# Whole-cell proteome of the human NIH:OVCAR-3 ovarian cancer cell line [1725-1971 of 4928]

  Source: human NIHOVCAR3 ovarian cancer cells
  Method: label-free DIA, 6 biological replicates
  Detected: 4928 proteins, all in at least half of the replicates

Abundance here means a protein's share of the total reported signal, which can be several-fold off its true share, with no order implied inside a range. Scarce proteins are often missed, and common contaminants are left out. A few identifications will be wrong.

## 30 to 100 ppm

| Gene name | Protein |
| --- | --- |
| AASDHPPT | L-aminoadipate-semialdehyde dehydrogenase-phosphopantetheinyl transferase |
| ABCF3 | ATP-binding cassette sub-family F member 3 |
| ABHD14B | Putative protein-lysine deacylase ABHD14B |
| ABLIM1 | Actin-binding LIM protein 1 |
| ACAA2 | 3-ketoacyl-CoA thiolase, mitochondrial |
| ACBD3 | Golgi resident protein GCP60 |
| ACOT13 | Acyl-coenzyme A thioesterase 13 |
| AFG2A | ATPase family gene 2 protein homolog A |
| AGO2 | Protein argonaute-2 |
| AHCYL1/AHCYL2 | S-adenosylhomocysteine hydrolase-like protein 1 |
| AHNAK2 | Protein AHNAK2 |
| ALDH1B1 | Aldehyde dehydrogenase X, mitochondrial |
| AP1S1 | AP-1 complex subunit sigma-1A |
| AP2M1 | AP-2 complex subunit mu |
| APOO | MICOS complex subunit MIC26 |
| ARFIP2 | Arfaptin-2 |
| ARHGEF1 | Rho guanine nucleotide exchange factor 1 |
| ARHGEF16 | Rho guanine nucleotide exchange factor 16 |
| ARL8A/ARL8B | ADP-ribosylation factor-like protein 8A |
| ASMTL | Probable bifunctional dTTP/UTP pyrophosphatase/methyltransferase protein |
| ASPSCR1 | Tether containing UBX domain for GLUT4 |
| ATL2 | Atlastin-2 |
| ATP2B1 | Plasma membrane calcium-transporting ATPase 1 |
| ATP6V1H | V-type proton ATPase subunit H |
| ATXN2L | Ataxin-2-like protein |
| BAZ1B | Tyrosine-protein kinase BAZ1B |
| BCLAF1 | Bcl-2-associated transcription factor 1 |
| BIN1 | Myc box-dependent-interacting protein 1 |
| BLVRA | Biliverdin reductase A |
| BMP7 | Bone morphogenetic protein 7 |
| BMS1 | Ribosome biogenesis protein BMS1 homolog |
| BROX | BRO1 domain-containing protein BROX |
| CAPG | Macrophage-capping protein |
| CAPS | Calcyphosin |
| CCDC47 | PAT complex subunit CCDC47 |
| CCDC9 | Coiled-coil domain-containing protein 9 |
| CDC123 | Translation initiation factor eIF2 assembly protein |
| CDC23 | Cell division cycle protein 23 homolog |
| CDH1 | Cadherin-1 |
| CDK6 | Cyclin-dependent kinase 6 |
| CDK7 | Cyclin-dependent kinase 7 |
| CIAO1 | Probable cytosolic iron-sulfur protein assembly protein CIAO1 |
| CLPX | ATP-dependent clpX-like chaperone, mitochondrial |
| COA4 | Cytochrome c oxidase assembly factor 4 homolog, mitochondrial |
| CRTAP | Cartilage-associated protein |
| CRYAB | Alpha-crystallin B chain |
| CSK | Tyrosine-protein kinase CSK |
| CSNK1D | Casein kinase I isoform delta |
| CSRP2 | Cysteine and glycine-rich protein 2 |
| CTBP1 | C-terminal-binding protein 1 |
| CTNNBL1 | Beta-catenin-like protein 1 |
| CYP51A1 | Lanosterol 14-alpha demethylase |
| CYTH3 | Cytohesin-3 |
| DCAF7 | DDB1- and CUL4-associated factor 7 |
| DCTN1 | Dynactin subunit 1 |
| DDX24 | ATP-dependent RNA helicase DDX24 |
| DDX50 | ATP-dependent RNA helicase DDX50 |
| DHRS4 | Dehydrogenase/reductase SDR family member 4 |
| DNAJC19 | Mitochondrial import inner membrane translocase subunit TIM14 |
| DNAJC7 | DnaJ homolog subfamily C member 7 |
| DNMT1 | DNA (cytosine-5)-methyltransferase 1 |
| DNPH1 | 5-hydroxymethyl-dUMP N-hydrolase |
| DUSP3 | Dual specificity protein phosphatase 3 |
| EDC4 | Enhancer of mRNA-decapping protein 4 |
| EIF2B5 | Translation initiation factor eIF2B subunit epsilon |
| ERCC3 | General transcription and DNA repair factor IIH helicase/translocase subunit XPB |
| ERLIN2 | Erlin-2 |
| ERMP1 | Endoplasmic reticulum metallopeptidase 1 |
| EVPL | Envoplakin |
| EXOSC9 | Exosome complex component RRP45 |
| FLAD1 | FAD synthase |
| FLII | Protein flightless-1 homolog |
| GALNT3 | Polypeptide N-acetylgalactosaminyltransferase 3 |
| GATAD2B | Transcriptional repressor p66-beta |
| GATM | Glycine amidinotransferase, mitochondrial |
| GBE1 | 1,4-alpha-glucan-branching enzyme |
| GBP1 | Guanylate-binding protein 1 |
| GET3 | ATPase GET3 |
| GGH | Gamma-glutamyl hydrolase |
| GLRX5 | Glutaredoxin-related protein 5, mitochondrial |
| GNAI3 | Guanine nucleotide-binding protein G(i) subunit alpha-3 |
| HINT1 | Adenosine 5'-monophosphoramidase HINT1 |
| HNRNPH2 | Heterogeneous nuclear ribonucleoprotein H2 |
| HTATIP2 | Protein HTATIP2 |
| IER3IP1 | Immediate early response 3-interacting protein 1 |
| INPPL1 | Phosphatidylinositol 3,4,5-trisphosphate 5-phosphatase 2 |
| INTS9 | Integrator complex subunit 9 |
| IPO8 | Importin-8 |
| KDM1A | Lysine-specific histone demethylase 1A |
| KDM2A | Lysine-specific demethylase 2A |
| KIAA1143 | Uncharacterized protein KIAA1143 |
| KIF11 | Kinesin-like protein KIF11 |
| KIF1A | Kinesin-like protein KIF1A |
| KIFBP | KIF-binding protein |
| KYAT3 | Kynurenine--oxoglutarate transaminase 3 |
| L1CAM | Neural cell adhesion molecule L1 |
| LAMC1 | Laminin subunit gamma-1 |
| LCMT1 | Leucine carboxyl methyltransferase 1 |
| LENG9 | Leukocyte receptor cluster member 9 |
| LPP | Lipoma-preferred partner |
| LRPAP1 | Alpha-2-macroglobulin receptor-associated protein |
| LRSAM1 | E3 ubiquitin-protein ligase LRSAM1 |
| LSM6 | U6 snRNA-associated Sm-like protein LSm6 |
| MAVS | Mitochondrial antiviral-signaling protein |
| MCCC2 | Methylcrotonoyl-CoA carboxylase beta chain, mitochondrial |
| METAP1 | Methionine aminopeptidase 1 |
| MISP | Mitotic interactor and substrate of PLK1 |
| MMS19 | MMS19 nucleotide excision repair protein homolog |
| MRPL1 | Large ribosomal subunit protein uL1m |
| MRPL10 | Large ribosomal subunit protein uL10m |
| MRPL11 | Large ribosomal subunit protein uL11m |
| MRPL28 | Large ribosomal subunit protein bL28m |
| MRPS17 | Small ribosomal subunit protein uS17m |
| MRPS6 | Small ribosomal subunit protein bS6m |
| MRPS7 | Small ribosomal subunit protein uS7m |
| MTHFD1L | Monofunctional C1-tetrahydrofolate synthase, mitochondrial |
| MTOR | Serine/threonine-protein kinase mTOR |
| MTREX | Exosome RNA helicase MTR4 |
| MYBBP1A | Myb-binding protein 1A |
| MYDGF | Myeloid-derived growth factor |
| NBN | Nibrin |
| NCKAP1 | Nck-associated protein 1 |
| NDRG2 | Protein NDRG2 |
| NDRG3 | Protein NDRG3 |
| NELFCD | Negative elongation factor C/D |
| NEMF | Ribosome quality control complex subunit NEMF |
| NKRF | NF-kappa-B-repressing factor |
| NMD3 | 60S ribosomal export protein NMD3 |
| NNT | NAD(P) transhydrogenase, mitochondrial |
| NOL9 | Polynucleotide 5'-hydroxyl-kinase NOL9 |
| NOLC1 | Nucleolar and coiled-body phosphoprotein 1 |
| NOMO1 | BOS complex subunit NOMO1 |
| NUDT16L1 | Tudor-interacting repair regulator protein |
| NUDT3 | Diphosphoinositol polyphosphate phosphohydrolase 1 |
| NUP98 | Nuclear pore complex protein Nup98-Nup96 |
| NXF1 | Nuclear RNA export factor 1 |
| OCIAD1 | OCIA domain-containing protein 1 |
| OSBP | Oxysterol-binding protein 1 |
| OSTC | Oligosaccharyltransferase complex subunit OSTC |
| OSTF1 | Osteoclast-stimulating factor 1 |
| OXCT1 | Succinyl-CoA:3-ketoacid coenzyme A transferase 1, mitochondrial |
| PAPOLA | Poly(A) polymerase alpha |
| PAXX | Protein PAXX |
| PBRM1 | Protein polybromo-1 |
| PCBD2 | Pterin-4-alpha-carbinolamine dehydratase 2 |
| PDE12 | 2',5'-phosphodiesterase 12 |
| PDLIM5 | PDZ and LIM domain protein 5 |
| PELO | Protein pelota homolog |
| PFAS | Phosphoribosylformylglycinamidine synthase |
| PGAM5 | Serine/threonine-protein phosphatase PGAM5, mitochondrial |
| PHF6 | PHD finger protein 6 |
| PLEKHF1 | Pleckstrin homology domain-containing family F member 1 |
| PLOD1 | Procollagen-lysine,2-oxoglutarate 5-dioxygenase 1 |
| PLOD3 | Multifunctional procollagen lysine hydroxylase and glycosyltransferase LH3 |
| PLP2 | Proteolipid protein 2 |
| PLS3 | Plastin-3 |
| PMVK | Phosphomevalonate kinase |
| POLDIP3 | Polymerase delta-interacting protein 3 |
| POLR1F | DNA-directed RNA polymerase I subunit RPA43 |
| PPCS | Phosphopantothenate--cysteine ligase |
| PPIG | Peptidyl-prolyl cis-trans isomerase G |
| PPIL1 | Peptidyl-prolyl cis-trans isomerase-like 1 |
| PPP2R5D | Serine/threonine-protein phosphatase 2A 56 kDa regulatory subunit delta isoform |
| PPP3CA | Protein phosphatase 3 catalytic subunit alpha |
| PPP5C | Serine/threonine-protein phosphatase 5 |
| PRPF40A | Pre-mRNA-processing factor 40 homolog A |
| PTK7 | Inactive tyrosine-protein kinase 7 |
| PTPRJ | Receptor-type tyrosine-protein phosphatase eta |
| PTRH2 | Peptidyl-tRNA hydrolase 2, mitochondrial |
| PURA | Transcriptional activator protein Pur-alpha |
| PUS1 | Pseudouridylate synthase 1 homolog |
| QDPR | Dihydropteridine reductase |
| RAB34 | Ras-related protein Rab-34 |
| RAB3GAP2 | Rab3 GTPase-activating protein non-catalytic subunit |
| RAB5C | Ras-related protein Rab-5C |
| RAD50 | DNA repair protein RAD50 |
| RAI14 | Ankycorbin |
| RAVER1 | Ribonucleoprotein PTB-binding 1 |
| RBBP5 | Retinoblastoma-binding protein 5 |
| RBM25 | RNA-binding protein 25 |
| RBM34 | RNA-binding protein 34 |
| RBM4 | RNA-binding protein 4 |
| RBX1 | E3 ubiquitin-protein ligase RBX1 |
| RFC2 | Replication factor C subunit 2 |
| RHOG | Rho-related GTP-binding protein RhoG |
| RIDA | 2-iminobutanoate/2-iminopropanoate deaminase |
| RIOX2 | Ribosomal oxygenase 2 |
| RNMT | mRNA cap guanine-N(7) methyltransferase |
| RNPS1 | RNA-binding protein with serine-rich domain 1 |
| RPAP3 | RNA polymerase II-associated protein 3 |
| RRAGA | Ras-related GTP-binding protein A |
| SAAL1 | Protein SAAL1 |
| SACM1L | Phosphatidylinositol-3-phosphatase SAC1 |
| SART1 | U4/U6.U5 tri-snRNP-associated protein 1 |
| SCCPDH | Saccharopine dehydrogenase-like oxidoreductase |
| SCO1 | Protein SCO1 homolog, mitochondrial |
| SEH1L | Nucleoporin SEH1 |
| SHMT1 | Serine hydroxymethyltransferase, cytosolic |
| SHOC2 | Leucine-rich repeat protein SHOC-2 |
| SHTN1 | Shootin-1 |
| SLC12A2 | Solute carrier family 12 member 2 |
| SNX1 | Sorting nexin-1 |
| SON | Protein SON |
| SPINT1 | Kunitz-type protease inhibitor 1 |
| SQSTM1 | Sequestosome-1 |
| SRP19 | Signal recognition particle 19 kDa protein |
| STX7 | Syntaxin-7 |
| SUCLA2 | Succinate--CoA ligase [ADP-forming] subunit beta, mitochondrial |
| SUCLG2 | Succinate--CoA ligase [GDP-forming] subunit beta, mitochondrial |
| SUMO1 | Small ubiquitin-related modifier 1 |
| SUPT6H | Transcription elongation factor SPT6 |
| SYNJ2BP | Synaptojanin-2-binding protein |
| TBCC | Tubulin-specific chaperone C |
| TBCE | Tubulin-specific chaperone E |
| TBRG4 | FAST kinase domain-containing protein 4 |
| TIPRL | TIP41-like protein |
| TM9SF2 | Transmembrane 9 superfamily member 2 |
| TMX2 | Thioredoxin-related transmembrane protein 2 |
| TMX4 | Thioredoxin-related transmembrane protein 4 |
| TOMM22 | Mitochondrial import receptor subunit TOM22 homolog |
| TPP2 | Tripeptidyl-peptidase 2 |
| TRA2B | Transformer-2 protein homolog beta |
| TRAF6 | TNF receptor-associated factor 6 |
| TTLL12 | Tubulin--tyrosine ligase-like protein 12 |
| TUBB3 | Tubulin beta-3 chain |
| TUBGCP3 | Gamma-tubulin complex component 3 |
| UBE2H | Ubiquitin-conjugating enzyme E2 H |
| UBE4B | Ubiquitin conjugation factor E4 B |
| UBR4 | E3 ubiquitin-protein ligase UBR4 |
| UCHL3 | Ubiquitin carboxyl-terminal hydrolase isozyme L3 |
| UFL1 | E3 UFM1-protein ligase 1 |
| UQCRB | Cytochrome b-c1 complex subunit 7 |
| USP11 | Ubiquitin carboxyl-terminal hydrolase 11 |
| USP8 | Ubiquitin carboxyl-terminal hydrolase 8 |
| VPS16 | Vacuolar protein sorting-associated protein 16 homolog |
| VPS37A | Vacuolar protein sorting-associated protein 37A |
| VPS51 | Vacuolar protein sorting-associated protein 51 homolog |
| WDHD1 | WD repeat and HMG-box DNA-binding protein 1 |
| WDR70 | WD repeat-containing protein 70 |
| XPNPEP1 | Xaa-Pro aminopeptidase 1 |
| XPNPEP3 | Xaa-Pro aminopeptidase 3 |
| XPOT | Exportin-T |
| YAP1 | Transcriptional coactivator YAP1 |
| YIPF4 | Protein YIPF4 |
| ZC3H18 | Zinc finger CCCH domain-containing protein 18 |
| ZDHHC13 | Palmitoyltransferase ZDHHC13 |
| ZFR | Zinc finger RNA-binding protein |